# ST5, UDENN domain-containing protein in Gallus gallus

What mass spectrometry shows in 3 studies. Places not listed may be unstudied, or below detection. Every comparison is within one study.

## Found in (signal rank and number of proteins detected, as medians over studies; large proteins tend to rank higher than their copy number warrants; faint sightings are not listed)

- chondrogenic micromass culture [no. 3900 of 5900 (1 study)]
- bursa of Fabricius (Gallus gallus with Reticuloendotheliosis virus) [no. 3800 of 5600 (1 study)]

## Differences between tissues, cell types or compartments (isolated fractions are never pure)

- migrasomes (collagen) vs cell body, in Gallus gallus embryo cells: 1.4x higher (n=3)